# PEAR1 (Platelet endothelial aggregation receptor 1), Homo sapiens [Q5VY43]

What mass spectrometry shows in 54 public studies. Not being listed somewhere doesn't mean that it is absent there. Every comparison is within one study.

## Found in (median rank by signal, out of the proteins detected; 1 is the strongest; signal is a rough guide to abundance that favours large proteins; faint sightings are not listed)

- platelets: rank 780 of 3100 (5 studies, 540 to 1400)
- urine: rank 1100 of 2200 (2 studies, 740 to 1500)
- aortic smooth muscle cells: rank 1800 of 5300 (1 study)
- blood platelets: rank 1300 of 2600 (4 studies, 620 to 2200)
- blood outgrowth endothelial cells: rank 2900 of 8300 (1 study)
- blood: rank 2000 of 3400 (1 study)
- liver endothelial cells: rank 3100 of 8400 (1 study)
- endothelial colony forming cells: rank 3100 of 8300 (1 study)
- cardiac endothelial cells: rank 3100 of 8400 (1 study)
- kidney endothelial cells: rank 3200 of 8500 (1 study)
- subcutaneous adipose tissue: rank 2200 of 3900 (1 study)
- lung endothelial cells: rank 3400 of 8500 (1 study)
- aortic endothelial cells: rank 3400 of 8600 (1 study)
- ECRF24 cells: rank 2300 of 3300 (1 study)
- brain endothelial cells: rank 3600 of 8500 (1 study)
- fibroblasts (Homo sapiens with Murine respirovirus): rank 3500 of 7300 (1 study)
- peripheral blood mononuclear cells: rank 3300 of 6500 (2 studies, 2900 to 3700)
- fibroblasts: rank 3600 of 7300 (1 study)
- brain microvascular endothelial cells: rank 3600 of 6500 (2 studies, 3100 to 4000)
- HUVEC: rank 4000 of 7500 (2 studies, 4000 to 4100)
- HFFF2 cells: rank 3900 of 6700 (1 study)
- mesangial cells: rank 4100 of 6800 (1 study)
- lentoid bodies: rank 5200 of 8700 (1 study)
- IMR-90 cells: rank 5000 of 8100 (1 study)
- EA.hy926 cells: rank 5000 of 7900 (2 studies, 4700 to 5400)
- mesenchymal stem cells: rank 5100 of 7500 (1 study)

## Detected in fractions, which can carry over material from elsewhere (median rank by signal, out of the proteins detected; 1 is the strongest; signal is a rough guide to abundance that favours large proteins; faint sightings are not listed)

- HFFF-TERT fibroblasts, cell surface: rank 130 of 1900 (2 studies, 120 to 140)
- pancreatic stellate cells, cell surface: rank 320 of 1800 (1 study)
- HF-TERT fibroblasts, cell surface (Homo sapiens with human cytomegalovirus): rank 320 of 1700 (1 study)
- blood plasma, extracellular vesicles: rank 600 of 2700 (2 studies, 530 to 680)

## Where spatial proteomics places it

- ribosome (UniProt gives cell membrane and cell projection): SGBS adipocytes

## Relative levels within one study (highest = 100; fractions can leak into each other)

- stromal vascular fraction 100, white adipose tissue 28

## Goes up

- osteogenic induction for 14 days vs growth medium (day 0), mock control cells [human ASC/TERT1 adipose-derived mesenchymal stem cells carrying an empty vector]: quantified only in mock day 14 (n=3)
- SARS-CoV-2 infection vs mock, both vehicle-treated [primary normal human bronchial epithelial cells (NHBE) grown in culture]: 1.6-fold (n=6)
- 1% O2 vs 20% O2 for 7 days [primary human coronary artery endothelial cells cultured for 7 days]: 1.6-fold (n=5)
- Torin2 (24 h) vs DMSO [human HMC3 microglial cells]: 1.9-fold (n=3)
- CL1-5 cell line vs CL1-0 cell line [membrane proteins from human lung adenocarcinoma cell lines]: quantified only in CL1-5 (n=3)
- hypoxia (1% O2, 24 h) vs normoxia (20% O2, 24 h) [primary proximal tubular epithelial cells cultured from human kidney]: 1.3-fold (n=3)
- 1 mM glyoxal (48 h) vs untreated [primary human umbilical vein endothelial cells (HUVEC)]: 1.9-fold (n=4)

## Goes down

- STM METTL3 inhibitor vs DMSO [secreted proteins in conditioned medium of cultured human cells]: 1.4-fold (n=4)
- rosiglitazone vs solvent control [adipocytes differentiated in culture from stromal vascular fraction cells of human subcutaneous adipose tissue]: 3-fold (n=7)
- elesclomol with CuCl2 vs vehicle (DMSO) [human HT-1080 fibrosarcoma cells]: 1.4-fold (n=3)
- RSL3 vs vehicle (DMSO) [human HT-1080 fibrosarcoma cells]: 1.6-fold (n=3)
- TGF-β1 vs untreated [human LX-2 hepatic stellate cell line lysates]: 1.8-fold (n=6)
- RMC-7977 (168 h) vs DMSO [human PANC-1 pancreatic cancer cells]: 1.7-fold (n=3)
- 5 uM brequinar (7 days) vs DMSO [human PaTu-8902 pancreatic cancer cells]: 1.8-fold (n=3)

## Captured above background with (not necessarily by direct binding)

- mycBirA*-Rab11a vs mycBirA* alone [streptavidin pull-downs from human A2780 ovarian cancer cells expressing mycBirA*]: quantified only in Rab11a (n=4)
- mycBirA*-Rab25 vs mycBirA* alone [streptavidin pull-downs from human A2780 ovarian cancer cells expressing mycBirA*]: quantified only in Rab25 (n=4)

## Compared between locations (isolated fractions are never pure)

- blood outgrowth endothelial cells vs umbilical vein endothelial cells, both untreated [Homo sapiens]: 1.8-fold higher (n=3)
- whole adipose tissue vs stromal vascular fraction [Homo sapiens]: 3.3-fold lower (n=7)

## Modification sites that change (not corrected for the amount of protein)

- S1009 phosphorylation (Q5VY43): 10% serum (10 min) vs untreated [human cardiac myocytes (HCM) in culture]: 4.1-fold lower (n=4)
- S1029 phosphorylation (Q5VY43): CRP-XL (10 µg/ml, 5 min) vs resting [washed blood platelets from healthy adult volunteers]: 1.4-fold lower (n=5)
- S1029 phosphorylation (Q5VY43): vvDD-IL2 vaccinia virus infection vs mock [human PANC-1 pancreatic carcinoma cells]: 1.6-fold lower (n=4)
- S1029 phosphorylation (Q5VY43): 2 µM rosiglitazone vs solvent control [differentiated human SGBS adipocytes at day 12]: 8.5-fold lower (n=4)
- S795 phosphorylation (Q5VY43): CRP-XL (10 µg/ml, 5 min) vs resting [washed blood platelets from healthy adult volunteers]: 1.5-fold lower (n=5)
- S795 phosphorylation (Q5VY43): 10% serum (10 min) vs untreated [human cardiac myocytes (HCM) in culture]: 1.8-fold lower (n=4)
- S889 phosphorylation (Q5VY43): CRP-XL (10 µg/ml, 5 min) vs resting [washed blood platelets from healthy adult volunteers]: 4.4-fold higher (n=5)
- S891 phosphorylation (Q5VY43): 10% serum (10 min) vs untreated [human cardiac myocytes (HCM) in culture]: 13-fold higher (n=4)
- S953 phosphorylation (Q5VY43): CRP-XL (10 µg/ml, 5 min) vs resting [washed blood platelets from healthy adult volunteers]: 3.4-fold higher (n=5)
- S953 phosphorylation (Q5VY43): 10% serum (10 min) vs untreated [human cardiac myocytes (HCM) in culture]: 5.3-fold lower (n=4)
- S953 phosphorylation (Q5VY43): cisplatin for 24 h vs untreated, V5 control cells [human OVCAR5 ovarian cancer cells]: 1.8-fold lower (n=4)
- S976 phosphorylation (Q5VY43): CRP-XL (10 µg/ml, 5 min) vs resting [washed blood platelets from healthy adult volunteers]: 3.4-fold higher (n=5)
- S976 phosphorylation (Q5VY43): 2 µM rosiglitazone vs solvent control [differentiated human SGBS adipocytes at day 12]: quantified only in solvent (n=4)
- S983 phosphorylation (Q5VY43): CRP-XL (10 µg/ml, 5 min) vs resting [washed blood platelets from healthy adult volunteers]: 2.1-fold lower (n=5)
- S983 phosphorylation (Q5VY43): 10% serum (10 min) vs untreated [human cardiac myocytes (HCM) in culture]: 2.8-fold lower (n=4)
- S983 phosphorylation (Q5VY43): 2 µM rosiglitazone vs solvent control [differentiated human SGBS adipocytes at day 12]: quantified only in solvent (n=4)
- Y1007 phosphotyrosine (Q5VY43): CRP-XL (10 µg/ml, 5 min) vs resting [washed blood platelets from healthy adult volunteers]: 1.4-fold lower (n=5)
- Y1007 phosphorylation (Q5VY43): 10% serum (10 min) vs untreated [human cardiac myocytes (HCM) in culture]: 2.4-fold lower (n=4)
- Y890 phosphorylation (Q5VY43): CRP-XL (10 µg/ml, 5 min) vs resting [washed blood platelets from healthy adult volunteers]: 2.2-fold higher (n=5)
- Y925 phosphotyrosine (Q5VY43): CRP-XL (10 µg/ml, 5 min) vs resting [washed blood platelets from healthy adult volunteers]: 1.6-fold lower (n=5)